Venom proteome of the West African brown spitting cobra (Naja katiensis)

Venom pooled from several West African brown spitting cobras (subgenus Afronaja) was digested whole and analysed by label-free mass spectrometry. Peptides were matched against all available snake protein sequences, so many entries are named after homologues from other cobras.

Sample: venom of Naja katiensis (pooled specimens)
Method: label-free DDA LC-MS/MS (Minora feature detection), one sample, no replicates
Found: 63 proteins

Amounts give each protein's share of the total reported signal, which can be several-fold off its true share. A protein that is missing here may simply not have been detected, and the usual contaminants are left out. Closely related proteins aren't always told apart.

P01456 – Cytotoxin 1: 330000 ppm
P01452 – Cytotoxin 4: 170000 ppm
P01468 – Cytotoxin 1: 120000 ppm
P01469 – Cytotoxin 2: 98000 ppm
P00605 – Phospholipase A2 'basic': 65000 ppm
P01470 – Cytotoxin 3: 63000 ppm
P00603 – Basic phospholipase A2 CM-II: 56000 ppm
P01400 – Weak toxin S4C11: 16000 ppm
P07525 – Cytotoxin 5: 12000 ppm
P01426 – Short neurotoxin 1: 8700 ppm
Q9I900 – Acidic phospholipase A2 D: 7900 ppm
P25517 – Cytotoxin 5: 7400 ppm
P00986 – Kunitz-type serine protease inhibitor 2: 6400 ppm
P61899 – Venom nerve growth factor: 6400 ppm
Q5YF89 – Venom nerve growth factor 2: 3500 ppm
Q9PVK7 – Zinc metalloproteinase-disintegrin-like cobrin: 3000 ppm
P14556 – Basic phospholipase A2 nigexine: 2100 ppm
Q91132 – Cobra venom factor: 1700 ppm
P0DSN1 – Naniproin: 1600 ppm
P01432 – Short neurotoxin 3: 1200 ppm
P60589 – Nawaprin: 1100 ppm
A0A8C6Y1Y2 – ShKT domain-containing protein: 1100 ppm
A0A8C6X9A7 – Endonuclease domain-containing 1 protein: 990 ppm
Q7T1K6 – Cysteine-rich venom protein natrin-1: 850 ppm
A0A8C6V9N4 – L-amino-acid oxidase: 790 ppm
A0A8C6XGV8 – Uncharacterized protein: 670 ppm
A0A2D0TC04 – Venom phosphodiesterase: 540 ppm
Q10749 – Snake venom metalloproteinase-disintegrin-like mocarhagin: 430 ppm
P83345 – Cytotoxin sagitoxin: 410 ppm
A0A2I4HXH5 – Snake venom 5'-nucleotidase: 390 ppm
P01415 – Weak toxin CM-2: 360 ppm
P0DL15 – Cysteine-rich venom protein annuliferin-b: 320 ppm
A0A8C6XIQ9 – Uncharacterized protein: 250 ppm
D5LMJ3 – Zinc metalloproteinase-disintegrin-like atrase-A: 230 ppm
A0A8C6XIZ9 – Uncharacterized protein: 220 ppm
A0A8C6XXH3 – Uncharacterized protein: 140 ppm
P82885 – Thaicobrin: 140 ppm
Q92084 – Neutral phospholipase A2 muscarinic inhibitor: 140 ppm
P01399 – Weak toxin CM-13b: 95 ppm
P01391 – Alpha-cobratoxin: 76 ppm
P00601 – Acidic phospholipase A2 DE-III: 69 ppm
A0A8C6XYH4 – Glutathione peroxidase: 68 ppm
A0A8C7DVT3 – 5'-nucleotidase: 59 ppm
A0A8C6YFU2 – C-type lectin domain-containing protein: 56 ppm
TNFRSF11B – TNF receptor superfamily member 11b: 48 ppm
A0A8C7DXB0 – Complement C3: 37 ppm
A0A8C7E4H5 – Complement C3: 30 ppm
A0A8C6Y6B8 – Peptidase S1 domain-containing protein: 27 ppm
C3 – Complement C3: 26 ppm
D3TTC1 – Zinc metalloproteinase-disintegrin-like kaouthiagin-like: 26 ppm
A0A8C7E4F1 – Uncharacterized protein: 25 ppm
A0A8C6Y103 – Ig-like domain-containing protein: 25 ppm
PLBD1 – Phospholipase B domain containing 1: 18 ppm
A0A8C6X343 – UPAR/Ly6 domain-containing protein: 17 ppm
A0A8C6X8U0 – Albumin domain-containing protein: 16 ppm
ACHE – Acetylcholinesterase (Cartwright blood group): 14 ppm
A0A8C6VSX0 – Ig-like domain-containing protein: 11 ppm
P0DL16 – Cysteine-rich venom protein mossambin: 8.9 ppm
Q9YGJ6 – Alpha-neurotoxin NTX-1: 8.5 ppm
P01451 – Cytotoxin 1: 4 ppm
P86540 – Cytotoxin 8: 4 ppm
MANF – Mesencephalic astrocyte derived neurotrophic factor: 2.3 ppm
IGHM – Immunoglobulin heavy constant mu: 1.4 ppm

Three-finger cytotoxins form the bulk of the list, with basic phospholipase A2 enzymes the next largest group, the combination typical of spitting cobras. Short neurotoxins and weak toxins are minor components.